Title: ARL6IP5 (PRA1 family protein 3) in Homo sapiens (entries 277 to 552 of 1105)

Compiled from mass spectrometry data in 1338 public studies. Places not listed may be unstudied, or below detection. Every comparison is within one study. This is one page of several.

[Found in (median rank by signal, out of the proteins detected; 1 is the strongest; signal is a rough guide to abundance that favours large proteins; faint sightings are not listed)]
- epiretinal membrane; rank 450 of 1200 (1 study)
- RERF-LC-KJ cells; rank 770 of 3300 (1 study)
- pancreatic stellate cells; rank 870 of 4200 (1 study)
- SD-1 cells; rank 1000 of 5700 (1 study)
- cerebral cortex; rank 1000 of 5500 (4 studies, 510 to 3600)
- chorionic villi; rank 460 of 1100 (2 studies, 430 to 480)
- SCC-25 cells; rank 780 of 3300 (1 study)
- medulloblastoma; rank 1200 of 7700 (2 studies)
- HepaRG cells; rank 640 of 2200 (3 studies, 440 to 1000)
- appendix; rank 620 of 2000 (1 study)
- exocrine pancreas parenchyma; rank 680 of 2500 (1 study)
- MEG-01 cells; rank 1200 of 7300 (2 studies, 810 to 1600)
- carotid atherosclerotic plaque; rank 760 of 3000 (2 studies, 570 to 960)
- gastric cancer cell lines; rank 1200 of 7500 (1 study)
- monocytes; rank 750 of 2900 (4 studies, 510 to 1400)
- glioblastoma stem cells; rank 750 of 2900 (2 studies, 290 to 1200)
- enteroids; rank 1100 of 6300 (1 study)
- sural nerve; rank 420 of 920 (1 study)
- pluripotent stem cell-derived neurons; rank 890 of 4100 (1 study)
- pancreatic tumor; rank 1000 of 5100 (4 studies, 720 to 1400)
- olfactory neuroepithelial cells; rank 760 of 2900 (1 study)
- RH36 cells; rank 920 of 4300 (1 study)
- iPSC-derived midbrain progenitor cells; rank 1200 of 6700 (1 study)
- U251 cells; rank 1000 of 5400 (3 studies, 540 to 1200)
- esophageal epithelium; rank 710 of 2500 (1 study)
- lung tumor; rank 980 of 4700 (5 studies, 380 to 2900)
- ovarian carcinoma; rank 950 of 4400 (1 study)
- kidney organoids; rank 890 of 3800 (2 studies, 660 to 1100)
- AGS cells; rank 1000 of 5300 (3 studies, 880 to 1500)
- air-liquid interface bronchial epithelial cultures (Homo sapiens with Rhinovirus C); rank 630 of 1900 (1 study)
- cartilage; rank 360 of 620 (1 study)
- occipital cortex; rank 890 of 3800 (1 study)
- iPSC-derived myoblasts; rank 1100 of 5700 (1 study)
- skeletal muscle myotubes; rank 850 of 3400 (2 studies, 580 to 1100)
- OPM-2 cells; rank 1300 of 8100 (1 study)
- terminal ileum; rank 570 of 1500 (1 study)
- cerebral thrombus; rank 340 of 530 (1 study)
- myocardium; rank 780 of 2800 (1 study)
- HBLAK cells; rank 720 of 2400 (1 study)
- bronchial epithelial cells (Homo sapiens with Severe acute respiratory syndrome-related coronavirus); rank 1100 of 5400 (1 study)
- high-grade glioma; rank 870 of 3500 (2 studies, 730 to 1000)
- low-density neutrophils; rank 840 of 3200 (1 study)
- NCI-H838 cells; rank 840 of 3100 (1 study)
- HFF-1 cells; rank 1000 of 4700 (4 studies, 920 to 2100)
- KM12 cells; rank 1100 of 5500 (2 studies, 580 to 1600)
- JHOC-5 cells; rank 1200 of 6900 (2 studies, 1000 to 1500)
- HSC-6 cells; rank 860 of 3200 (1 study)
- circulating osteoprogenitor cells; rank 810 of 2900 (1 study)
- acute myeloid leukemia cells; rank 1000 of 4300 (1 study)
- premotor cortex; rank 920 of 3700 (1 study)
- proximal colon; rank 600 of 1600 (1 study)
- red blood cells; rank 360 of 550 (1 study)
- liver sinusoidal endothelial cells; rank 1300 of 6800 (1 study)
- dorsolateral prefrontal cortex; rank 820 of 2800 (1 study)
- distal colon; rank 610 of 1600 (1 study)
- A549-ACE2 cells (Homo sapiens with Severe acute respiratory syndrome-related coronavirus); rank 1200 of 5700 (1 study)
- A375R cells; rank 1200 of 5600 (1 study)
- ovarian tumor; rank 1300 of 7300 (3 studies, 660 to 1400)
- colon; rank 1000 of 4400 (7 studies, 550 to 1700)
- AC16 cells; rank 1200 of 6500 (2 studies, 930 to 1600)
- HT-1080 cells; rank 1100 of 5000 (5 studies, 950 to 2100)
- EA.hy926 cells; rank 1400 of 7900 (2 studies, 760 to 2000)
- Merkel cell carcinoma xenograft tumor (Homo sapiens with Mus musculus); rank 1600 of 11000 (1 study)
- RD cells; rank 1400 of 7700 (2 studies, 1200 to 1500)
- SW480 cells; rank 1300 of 6900 (5 studies, 960 to 4500)
- ME-1 cells; rank 1200 of 5800 (1 study)
- cortical organoids; rank 1100 of 4900 (4 studies, 700 to 1500)
- muscle-tendon tissue; rank 860 of 3000 (1 study)
- bronchial epithelial cells; rank 960 of 3700 (3 studies, 800 to 1000)
- left atrium; rank 1100 of 5300 (1 study)
- SK-N-BE(2) cells; rank 1300 of 6600 (2 studies, 630 to 1900)
- OKF6/TERT1 cells; rank 1000 of 4100 (1 study)
- visceral adipose tissue; rank 750 of 2300 (3 studies, 300 to 1000)
- frontal cortex; rank 960 of 3700 (5 studies, 100 to 2000)
- HPNE cells; rank 1100 of 4900 (1 study)
- iPSC-derived dopaminergic neurons; rank 1500 of 8800 (1 study)
- pancreatic β-like cell spheroids; rank 780 of 2400 (1 study)
- Huh1 cells; rank 1200 of 5900 (2 studies, 980 to 1500)
- SK-MEL-2 cells; rank 1300 of 6600 (1 study)
- Burkitt lymphoma tumor; rank 1100 of 4900 (1 study)
- keratinocytes; rank 1000 of 4100 (6 studies, 570 to 2600)
- A549 cells; rank 1300 of 6400 (25 studies, middle half 1000 to 2200)
- BT12 cells; rank 790 of 2400 (1 study)
- mitral valve; rank 890 of 3000 (1 study)
- CHLA-266 cells; rank 860 of 2700 (1 study)
- Capan-2 cells; rank 1000 of 3700 (2 studies, 570 to 1400)
- foreskin fibroblasts; rank 1200 of 5100 (2 studies, 520 to 1800)
- myoblasts (Homo sapiens with Zika virus); rank 950 of 3300 (1 study)
- Huh7 xenograft tumor (Homo sapiens with Mus musculus); rank 1100 of 4400 (1 study)
- KG-1a cells; rank 1300 of 6000 (1 study)
- honeycomb cyst airway; rank 980 of 3500 (1 study)
- fibroblasts; rank 1300 of 5700 (6 studies, 510 to 2800)
- PSN1 cells; rank 1600 of 8900 (1 study)
- jejunal enteroids; rank 1400 of 6700 (1 study)
- liver; rank 1200 of 4700 (20 studies, middle half 1000 to 1600)
- hTERT RPE-1 cells; rank 1400 of 7100 (3 studies, 1400 to 1800)
- colorectal adenoma; rank 1200 of 5200 (2 studies, 1100 to 1300)
- retinal pigment epithelium; rank 1400 of 7100 (1 study)
- U1 cells (Homo sapiens with Human immunodeficiency virus 1); rank 1400 of 6400 (1 study)
- kidney cortex; rank 1200 of 4600 (2 studies, 1000 to 1300)
- DKFZ-BT66 cells; rank 1300 of 5700 (1 study)
- MOLM-13 cells; rank 1300 of 5800 (3 studies, 390 to 2000)
- cerebellar cortex; rank 660 of 1500 (1 study)
- prefrontal cortex; rank 1200 of 5000 (2 studies, 460 to 1900)
- OV81.2 cells; rank 1400 of 7200 (1 study)
- cerebral organoids; rank 1300 of 6100 (7 studies, 320 to 3500)
- intestine; rank 830 of 2400 (2 studies, 330 to 1300)
- Calu-3 cells (Homo sapiens with Severe acute respiratory syndrome coronavirus 2); rank 1500 of 7400 (4 studies, 770 to 2300)
- iPSC-derived cardiac cells; rank 1400 of 6800 (1 study)
- HaCaT cells; rank 1600 of 8400 (3 studies, 820 to 3100)
- GAMG cells; rank 1400 of 7000 (2 studies, 1100 to 1800)
- white matter; rank 880 of 2600 (5 studies, 390 to 1400)
- SF188 cells; rank 910 of 2800 (1 study)
- HFF-1 cells (Homo sapiens with Monkeypox virus); rank 960 of 3000 (1 study)
- ventricular zone; rank 890 of 2600 (1 study)
- NIH:OVCAR-3 cells; rank 1200 of 4900 (1 study)
- iPSC-derived astrocytes (Homo sapiens with JC polyomavirus); rank 1500 of 7600 (1 study)
- esophagus; rank 1200 of 4600 (4 studies, 190 to 1700)
- SK-N-BE(2)-C cells; rank 1200 of 4700 (1 study)
- H1299 cells; rank 1500 of 7300 (3 studies, 990 to 2400)
- THP-1 macrophages; rank 1200 of 4800 (7 studies, 480 to 2100)
- A549 cells (Homo sapiens with Human adenovirus C serotype 5); rank 1300 of 5600 (1 study)
- skull bone marrow; rank 1200 of 4300 (1 study)
- H1975 cells; rank 980 of 3000 (1 study)
- seminal vesicle; rank 760 of 1800 (1 study)
- KG-1 cells; rank 1400 of 6000 (1 study)
- THP-1 cells; rank 1200 of 4400 (13 studies, middle half 1100 to 1700)
- Ishikawa cells; rank 1300 of 5400 (2 studies, 890 to 1700)
- pancreatic tumor epithelium; rank 1000 of 3200 (1 study)
- intracellular in epithelial cells (Pseudomonas aeruginosa with Homo sapiens); rank 1200 of 4200 (1 study)
- 143B cells; rank 1200 of 4500 (1 study)
- pluripotent stem cells; rank 1400 of 5600 (1 study)
- H292 cells; rank 740 of 1700 (1 study)
- prostate; rank 920 of 2500 (3 studies, 360 to 1300)
- Tig120 fibroblasts; rank 1100 of 3500 (1 study)
- jejunal enterocytes; rank 1400 of 6200 (1 study)
- pancreatic tumor stroma; rank 800 of 1900 (1 study)
- HFE145 cells; rank 900 of 2400 (1 study)
- TT cells; rank 1700 of 8100 (1 study)
- trophectoderm stem cells; rank 1000 of 3000 (1 study)
- liver spheroids; rank 1100 of 3700 (2 studies, 620 to 1600)
- rectal cancer; rank 1200 of 4000 (1 study)
- pancreas; rank 1200 of 4500 (5 studies, 630 to 1700)
- B cells; rank 1200 of 4400 (2 studies, 570 to 1900)
- A431 cells; rank 1700 of 7900 (3 studies, 840 to 4600)
- PC-3 cells; rank 1400 of 5800 (10 studies, middle half 800 to 2000)
- glomerulus; rank 800 of 1800 (4 studies, 640 to 930)
- bone marrow mesenchymal stem cells; rank 1200 of 4000 (3 studies, 800 to 2200)
- alveoli; rank 700 of 1400 (1 study)
- paraganglioma; rank 1100 of 3500 (1 study)
- patient-derived glioblastoma cells; rank 1200 of 4100 (1 study)
- colorectal tumor; rank 1200 of 4000 (5 studies, 840 to 2300)
- BJ-5ta cells; rank 1500 of 6400 (1 study)
- pancreatic duct-like organoids; rank 1400 of 5200 (2 studies, 1100 to 1700)
- decidua; rank 830 of 1900 (1 study)
- HEK293 Flp-In cells; rank 1800 of 8400 (1 study)
- amygdala; rank 800 of 1700 (1 study)
- HEL cells; rank 1400 of 5500 (1 study)
- lymph node perfusate; rank 740 of 1500 (1 study)
- lymph node; rank 860 of 2000 (1 study)
- CaOV3 cells; rank 1400 of 5000 (1 study)
- Jurkat cells; rank 1600 of 6500 (14 studies, middle half 1200 to 2500)
- 293T cells; rank 1400 of 5400 (2 studies, 1200 to 1700)
- SCaBER cells; rank 1400 of 5400 (1 study)
- thyroid; rank 880 of 2100 (2 studies, 560 to 1200)
- hepatocyte spheroids; rank 1100 of 3200 (3 studies, 480 to 1700)
- lymphoma cell lines; rank 1900 of 9100 (1 study)
- cartilage chondrocytes; rank 1100 of 3100 (1 study)
- T47D cells; rank 1300 of 4300 (6 studies, 720 to 3200)
- ACH-3P cells; rank 990 of 2600 (1 study)
- cortical neurons; rank 910 of 2200 (1 study)
- HEK293T cells; rank 1500 of 5500 (39 studies, middle half 930 to 2400)
- hippocampus; rank 1300 of 4100 (4 studies, 670 to 2200)
- MKN45 cells; rank 970 of 2400 (1 study)
- 293T cells (Homo sapiens with Severe acute respiratory syndrome coronavirus 2); rank 1700 of 7600 (1 study)
- cancer-associated fibroblasts; rank 1600 of 6700 (2 studies, 1400 to 1800)
- right atrium; rank 1400 of 5200 (2 studies, 960 to 1900)
- THP-1 cells (Homo sapiens with Mycobacterium marinum); rank 1100 of 3100 (1 study)
- breast lobules; rank 590 of 900 (1 study)
- low-grade serous ovarian carcinoma cell lines; rank 1500 of 5500 (1 study)
- IGROV1 cells; rank 1400 of 5200 (1 study)
- mural thrombus; rank 820 of 1700 (1 study)
- infected red blood cells (Plasmodium falciparum with Homo sapiens); rank 860 of 1900 (1 study)
- A375 cells; rank 1500 of 5600 (14 studies, middle half 1100 to 1800)
- H460 cells; rank 1100 of 3000 (1 study)
- SK-OV-3 cells; rank 1400 of 4800 (3 studies, 1100 to 2200)
- HEK293 cells; rank 1600 of 6200 (38 studies, middle half 1200 to 2400)
- epithelium overlying fibroblastic foci; rank 1000 of 2500 (1 study)
- NCI-H2030 cells; rank 1500 of 5600 (2 studies)
- adipose-derived stem cells; rank 1100 of 3100 (1 study)
- tumor pericytes; rank 1500 of 5600 (1 study)
- colon mucosa; rank 1200 of 3700 (4 studies, 960 to 1700)
- neural progenitor cells; rank 1600 of 6500 (4 studies, 660 to 4700)
- HepG2 cells; rank 1600 of 6200 (19 studies, middle half 980 to 2100)
- HPAF-II cells; rank 1200 of 3800 (2 studies, 1000 to 1500)
- kidney tubular epithelial cells; rank 1900 of 9200 (1 study)
- cultured cancer cells; rank 1800 of 8300 (1 study)
- olfactory bulb; rank 1100 of 3000 (2 studies, 410 to 1800)
- umbilical cord blood; rank 950 of 2200 (1 study)
- SK-HEP-1 cells; rank 1200 of 3600 (1 study)
- A549 cells (Homo sapiens with Influenza A virus); rank 1700 of 7100 (4 studies, 760 to 2900)
- MDA-MB-231 cells; rank 1400 of 4600 (32 studies, middle half 780 to 1900)
- UMRC-2 cells; rank 1000 of 2400 (1 study)
- MV4-11 cells; rank 1600 of 6300 (6 studies, 760 to 2200)
- LPS141 cells; rank 1700 of 6600 (1 study)
- PeTa cells; rank 1200 of 3700 (1 study)
- epithelial cells; rank 1100 of 2900 (1 study)
- EBC-1 cells; rank 1500 of 5000 (2 studies, 1400 to 1500)
- MKL-1 cells (Homo sapiens with Merkel cell polyomavirus); rank 1300 of 3900 (1 study)
- prostate tumor xenograft; rank 810 of 1500 (1 study)
- MCF-7 cells; rank 1400 of 4800 (28 studies, middle half 990 to 2200)
- T24 cells; rank 1700 of 6400 (2 studies, 1300 to 2100)
- RPTEC/TERT1 cells; rank 1300 of 4000 (1 study)
- left atrial appendage; rank 980 of 2200 (1 study)
- H4 neuroglioma cells; rank 1200 of 3500 (1 study)
- Mast97 cells; rank 2000 of 8700 (1 study)
- TEX cells; rank 1700 of 6800 (1 study)
- RS4;11 cells; rank 1600 of 5800 (1 study)
- MO3.13 cells; rank 880 of 1700 (3 studies, 830 to 1900)
- BLM cells; rank 1900 of 7700 (1 study)
- transplanted colon organoids; rank 1500 of 4700 (1 study)
- kidney; rank 1200 of 3200 (5 studies, 740 to 1400)
- teratoma; rank 1300 of 3400 (1 study)
- ascending colon; rank 1000 of 2300 (1 study)
- skin-derived mast cells; rank 1400 of 4100 (1 study)
- Ramos cells; rank 1600 of 5400 (4 studies, 860 to 3000)
- Panc-1 cells; rank 1800 of 7200 (4 studies, 1000 to 2700)
- LS180 cells; rank 2300 of 11000 (1 study)
- T-REx-293 cells; rank 1800 of 7100 (2 studies, 1500 to 2100)
- WaGa cells (Homo sapiens with Merkel cell polyomavirus); rank 1400 of 4200 (1 study)
- endothelial cells; rank 1400 of 4300 (1 study)
- iPSC-derived neural cells; rank 2000 of 8300 (1 study)
- pancreatic cancer cell lines; rank 1300 of 3500 (1 study)
- kidney tubulointerstitium; rank 1800 of 6800 (1 study)
- thymus; rank 1200 of 3100 (1 study)
- EOL-1 cells; rank 1700 of 5900 (1 study)
- hippocampal graft (Homo sapiens with Mus musculus); rank 1900 of 7600 (1 study)
- RPE1 cells; rank 1500 of 4600 (3 studies, 780 to 1600)
- sputum; rank 1100 of 2200 (2 studies, 970 to 1100)
- induced hepatocytes; rank 1700 of 5900 (1 study)
- SU.86.86 cells; rank 2000 of 7900 (1 study)
- pancreatic islets; rank 1500 of 4700 (3 studies, 860 to 1600)
- NB1 cells; rank 2100 of 8300 (2 studies, 1000 to 3100)
- nasal mucosa; rank 1100 of 2400 (2 studies, 460 to 1800)
- NCI-H23 cells; rank 1800 of 6100 (2 studies, 1500 to 2000)
- organotypic epidermis; rank 1800 of 6700 (1 study)
- EGI-1 cells; rank 1700 of 5800 (1 study)
- menstrual blood-derived mesenchymal stem cells; rank 810 of 1300 (1 study)
- VCaP cells; rank 1800 of 6300 (2 studies, 1100 to 2500)
- A549-ACE2 cells; rank 1700 of 5700 (3 studies, 1200 to 2400)
- bone marrow mesenchymal progenitor cells; rank 1300 of 3500 (1 study)
- SH-SY5Y cells; rank 2000 of 7500 (12 studies, middle half 1100 to 2800)
- soleus muscle; rank 1600 of 4700 (2 studies, 300 to 2800)
- UM-UC-3 cells; rank 1600 of 5200 (1 study)
- vertebra bone marrow; rank 1700 of 5400 (1 study)
- SET-2 cells; rank 1800 of 5900 (1 study)
- gingival epithelial cells; rank 770 of 1100 (1 study)
- myoblasts; rank 1200 of 2700 (2 studies, 1100 to 1300)
- HAP1 cells; rank 2000 of 7100 (11 studies, middle half 1100 to 3300)
- midbrain organoids; rank 1500 of 4400 (2 studies, 1300 to 1800)
- podocytes; rank 1200 of 2700 (2 studies, 890 to 1500)
- N/TERT keratinocytes; rank 1600 of 4700 (1 study)
- Mono-Mac-6 cells; rank 1800 of 6000 (1 study)
- Huh7 cells; rank 2000 of 7400 (9 studies, middle half 1800 to 3000)
- MNT-1 cells; rank 1800 of 5800 (2 studies, 1200 to 2300)
- gingiva; rank 890 of 1400 (1 study)
- A2780 cells; rank 1900 of 6300 (2 studies, 1400 to 2300)
- A549 cells (Homo sapiens with Severe acute respiratory syndrome coronavirus 2); rank 1400 of 3600 (3 studies, 1100 to 2300)
- HCT-15 cells; rank 1800 of 5900 (2 studies, 1000 to 2700)
- CD34+ hematopoietic stem/progenitor cells; rank 2000 of 7000 (1 study)
- induced pluripotent stem cells; rank 2100 of 7700 (14 studies, middle half 1700 to 3000)
- U2OS cells; rank 1700 of 4800 (20 studies, middle half 1300 to 2000)
- Hs 578T cells; rank 1800 of 5600 (2 studies, 1300 to 2300)
- melanoma tumor; rank 1300 of 2700 (1 study)
- breast cell lines; rank 1200 of 2300 (1 study)
- NUGC cells; rank 1100 of 2200 (1 study)